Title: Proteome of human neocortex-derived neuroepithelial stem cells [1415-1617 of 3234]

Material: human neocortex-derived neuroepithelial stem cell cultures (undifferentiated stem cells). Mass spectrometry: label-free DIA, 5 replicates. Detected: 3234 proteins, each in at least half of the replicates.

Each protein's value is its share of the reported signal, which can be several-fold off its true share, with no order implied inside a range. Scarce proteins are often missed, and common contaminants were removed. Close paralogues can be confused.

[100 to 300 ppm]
• ACACB – Acetyl-CoA carboxylase 2
• ACOT6 – Acyl-coenzyme A thioesterase 6
• ACP2 – Lysosomal acid phosphatase
• ACTBL2 – Beta-actin-like protein 2
• AGPAT5 – 1-acyl-sn-glycerol-3-phosphate acyltransferase epsilon
• ATP6V1C1 – V-type proton ATPase subunit C 1
• BCKDHA – 2-oxoisovalerate dehydrogenase subunit alpha, mitochondrial
• BDH2 – Dehydrogenase/reductase SDR family member 6
• CARS2 – Probable cysteine--tRNA ligase, mitochondrial
• CASP6 – Caspase-6
• CCN2 – CCN family member 2
• CHORDC1 – Cysteine and histidine-rich domain-containing protein 1
• CISD2 – CDGSH iron-sulfur domain-containing protein 2
• COPZ1 – Coatomer subunit zeta-1
• CORO1A – Coronin-1A
• CPD – Carboxypeptidase D
• CPSF7 – Cleavage and polyadenylation specificity factor subunit 7
• CSNK2A2 – Casein kinase II subunit alpha'
• CSTF3 – Cleavage stimulation factor subunit 3
• DCTN3 – Dynactin subunit 3
• DENR – Density-regulated protein
• DNAJC8 – DnaJ homolog subfamily C member 8
• DRG1 – Developmentally-regulated GTP-binding protein 1
• DUSP3 – Dual specificity protein phosphatase 3
• EDC4 – Enhancer of mRNA-decapping protein 4
• EFHD2 – EF-hand domain-containing protein D2
• EIF5 – Eukaryotic translation initiation factor 5
• ELMOD2 – ELMO domain-containing protein 2
• EMC2 – ER membrane protein complex subunit 2
• FDXR – NADPH:adrenodoxin oxidoreductase, mitochondrial
• FTO – Alpha-ketoglutarate-dependent dioxygenase FTO
• G3BP2 – Ras GTPase-activating protein-binding protein 2
• GFM1 – Elongation factor G, mitochondrial
• GLUL – Glutamine synthetase
• GM2A – Ganglioside GM2 activator
• GMPPA – Mannose-1-phosphate guanylyltransferase regulatory subunit alpha
• GTPBP4 – GTP-binding protein 4
• HIBADH – 3-hydroxyisobutyrate dehydrogenase, mitochondrial
• HNRNPA0 – Heterogeneous nuclear ribonucleoprotein A0
• HSPA13 – Heat shock 70 kDa protein 13
• IARS2 – Isoleucine--tRNA ligase, mitochondrial
• IGF2BP1 – Insulin-like growth factor 2 mRNA-binding protein 1
• IGFBP2 – Insulin-like growth factor-binding protein 2
• IKBIP – Inhibitor of nuclear factor kappa-B kinase-interacting protein
• KHDRBS3 – KH domain-containing, RNA-binding, signal transduction-associated protein 3
• KIF1A – Kinesin-like protein KIF1A
• MAP2K1 – Dual specificity mitogen-activated protein kinase kinase 1
• MRPL37 – Large ribosomal subunit protein mL37
• MRPL38 – Large ribosomal subunit protein mL38
• MSH2 – DNA mismatch repair protein Msh2
• MTCH1 – Mitochondrial carrier homolog 1
• MYBBP1A – Myb-binding protein 1A
• MYG1 – MYG1 exonuclease
• NDUFA9 – NADH dehydrogenase [ubiquinone] 1 alpha subcomplex subunit 9, mitochondrial
• NECTIN2 – Nectin-2
• NLN – Neurolysin, mitochondrial
• NPC1 – NPC intracellular cholesterol transporter 1
• NQO2 – Ribosyldihydronicotinamide dehydrogenase [quinone]
• NRBP2 – Nuclear receptor-binding protein 2
• NUP160 – Nuclear pore complex protein Nup160
• OSBP – Oxysterol-binding protein 1
• PDCD6 – Programmed cell death protein 6
• PELO – Protein pelota homolog
• PITRM1 – Presequence protease, mitochondrial
• PMPCA – Mitochondrial-processing peptidase subunit alpha
• PPIH – Peptidyl-prolyl cis-trans isomerase H
• PRCP – Lysosomal Pro-X carboxypeptidase
• PRPF4 – U4/U6 small nuclear ribonucleoprotein Prp4
• PYCR2 – Pyrroline-5-carboxylate reductase 2
• RAB8B – Ras-related protein Rab-8B
• RBBP7 – Histone-binding protein RBBP7
• RBM10 – RNA-binding protein 10
• RBMXL2 – RNA-binding motif protein, X-linked-like-2
• RFC4 – Replication factor C subunit 4
• RRM2B – Ribonucleoside-diphosphate reductase subunit M2 B
• SACS – Sacsin
• SAR1B – Small COPII coat GTPase SAR1B
• SERPINB1 – Leukocyte elastase inhibitor
• SH3GL1 – Endophilin-A2
• SH3PXD2B – SH3 and PX domain-containing protein 2B
• SIPA1L1 – Signal-induced proliferation-associated 1-like protein 1
• SMU1 – WD40 repeat-containing protein SMU1
• SNX12 – Sorting nexin-12
• SNX6 – Sorting nexin-6
• SORL1 – Sortilin-related receptor
• SRSF2 – Serine/arginine-rich splicing factor 2
• STIM1 – Stromal interaction molecule 1
• STXBP1 – Syntaxin-binding protein 1
• SUCLG2 – Succinate--CoA ligase [GDP-forming] subunit beta, mitochondrial
• SUPV3L1 – ATP-dependent RNA helicase SUPV3L1, mitochondrial
• TIMM44 – Mitochondrial import inner membrane translocase subunit TIM44
• TIMM50 – Mitochondrial import inner membrane translocase subunit TIM50
• TIPRL – TIP41-like protein
• TOM1L2 – TOM1-like protein 2
• TOMM70 – Mitochondrial import receptor subunit TOM70
• TPP2 – Tripeptidyl-peptidase 2
• TUSC3 – Dolichyl-diphosphooligosaccharide--protein glycosyltransferase subunit TUSC3
• U2AF1L4 – Splicing factor U2AF 26 kDa subunit
• UNC45A – Protein unc-45 homolog A
• XPNPEP3 – Xaa-Pro aminopeptidase 3
• YBX3 – Y-box-binding protein 3
• YTHDF2 – YTH domain-containing family protein 2
• ZC3HAV1 – Zinc finger CCCH-type antiviral protein 1

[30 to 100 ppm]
• ADPRS – ADP-ribosylhydrolase ARH3
• AFG3L2 – Mitochondrial inner membrane m-AAA protease component AFG3L2
• AK3 – GTP:AMP phosphotransferase AK3, mitochondrial
• ALDH16A1 – Aldehyde dehydrogenase family 16 member A1
• ALYREF – THO complex subunit 4
• AMPD2 – AMP deaminase 2
• APOO – MICOS complex subunit MIC26
• ARF5 – ADP-ribosylation factor 5
• ATG4B – Cysteine protease ATG4B
• ATP13A1 – Endoplasmic reticulum transmembrane helix translocase
• ATP2B4 – Plasma membrane calcium-transporting ATPase 4
• ATP5MF – ATP synthase F(0) complex subunit f, mitochondrial
• ATP6V0D1 – V-type proton ATPase subunit d 1
• BCAT2 – Branched-chain-amino-acid aminotransferase, mitochondrial
• BLMH – Bleomycin hydrolase
• C1QBP – Complement component 1 Q subcomponent-binding protein, mitochondrial
• CAPG – Macrophage-capping protein
• CARM1 – Histone-arginine methyltransferase CARM1
• CASP3 – Caspase-3
• CLPX – ATP-dependent clpX-like chaperone, mitochondrial
• COPS4 – COP9 signalosome complex subunit 4
• CUL1 – Cullin-1
• CUL2 – Cullin-2
• DCTN4 – Dynactin subunit 4
• DIS3 – Exosome complex exonuclease RRP44
• DPYSL4 – Dihydropyrimidinase-related protein 4
• DPYSL5 – Dihydropyrimidinase-related protein 5
• DYNC2H1 – Cytoplasmic dynein 2 heavy chain 1
• ECPAS – Proteasome adapter and scaffold protein ECM29
• EEF1A2 – Elongation factor 1-alpha 2
• EIF2AK2 – Interferon-induced, double-stranded RNA-activated protein kinase
• EIF2B4 – Translation initiation factor eIF2B subunit delta
• EIF4G3 – Eukaryotic translation initiation factor 4 gamma 3
• GBA1 – Lysosomal acid glucosylceramidase
• GNAI1 – Guanine nucleotide-binding protein G(i) subunit alpha-1
• GSDME – Gasdermin-E
• HSDL1 – Inactive hydroxysteroid dehydrogenase-like protein 1
• HSPA4L – Heat shock 70 kDa protein 4L
• IK – Protein Red
• ILKAP – Integrin-linked kinase-associated serine/threonine phosphatase 2C
• IPO4 – Importin-4
• LAMB2 – Laminin subunit beta-2
• LRATD2 – Protein LRATD2
• MAP7D1 – MAP7 domain-containing protein 1
• MRPL12 – Large ribosomal subunit protein bL12m
• MRPS18B – Small ribosomal subunit protein mS40
• MRPS31 – Small ribosomal subunit protein mS31
• MTA2 – Metastasis-associated protein MTA2
• MYEF2 – Myelin expression factor 2
• NDUFB10 – NADH dehydrogenase [ubiquinone] 1 beta subcomplex subunit 10
• NDUFS6 – NADH dehydrogenase [ubiquinone] iron-sulfur protein 6, mitochondrial
• NEK9 – Serine/threonine-protein kinase Nek9
• NUDT3 – Diphosphoinositol polyphosphate phosphohydrolase 1
• NUP107 – Nuclear pore complex protein Nup107
• P3H4 – Endoplasmic reticulum protein SC65
• PCYT2 – Ethanolamine-phosphate cytidylyltransferase
• PDE12 – 2',5'-phosphodiesterase 12
• PDXK – Pyridoxal kinase
• PKN2 – Serine/threonine-protein kinase N2
• POLR2B – DNA-directed RNA polymerase II subunit RPB2
• POLR2C – DNA-directed RNA polymerase II subunit RPB3
• PPAT – Amidophosphoribosyltransferase
• PPME1 – Protein phosphatase methylesterase 1
• PRKCA – Protein kinase C alpha type
• PRRC1 – Protein PRRC1
• PSME3 – Proteasome activator complex subunit 3
• PSPH – Phosphoserine phosphatase
• PTK2 – Focal adhesion kinase 1
• RAB21 – Ras-related protein Rab-21
• RABGAP1 – Rab GTPase-activating protein 1
• RBM25 – RNA-binding protein 25
• RBM39 – RNA-binding protein 39
• RRP9 – U3 small nucleolar RNA-interacting protein 2
• RSU1 – Ras suppressor protein 1
• SART1 – U4/U6.U5 tri-snRNP-associated protein 1
• SART3 – Spliceosome associated factor 3, U4/U6 recycling protein
• SEC16A – Protein transport protein Sec16A
• SELENOH – Selenoprotein H
• SGTB – Small glutamine-rich tetratricopeptide repeat-containing protein beta
• SMC4 – Structural maintenance of chromosomes protein 4
• SON – Protein SON
• SORT1 – Sortilin
• STAMBP – STAM-binding protein
• STT3B – Dolichyl-diphosphooligosaccharide--protein glycosyltransferase subunit STT3B
• STUB1 – E3 ubiquitin-protein ligase CHIP
• TBC1D17 – TBC1 domain family member 17
• TCERG1 – Transcription elongation regulator 1
• TES – Testin
• TJP1 – Tight junction protein 1
• TMEM63A – Mechanosensitive cation channel TMEM63A
• TP53BP1 – TP53-binding protein 1
• TRAPPC3 – Trafficking protein particle complex subunit 3
• TSPAN3 – Tetraspanin-3
• UCHL5 – Ubiquitin carboxyl-terminal hydrolase isozyme L5
• UMPS – Uridine 5'-monophosphate synthase
• VAPB – Vesicle-associated membrane protein-associated protein B/C
• VBP1 – Prefoldin subunit 3
• WDFY1 – WD repeat and FYVE domain-containing protein 1
• WDR11 – WD repeat-containing protein 11
• ZNF428 – Zinc finger protein 428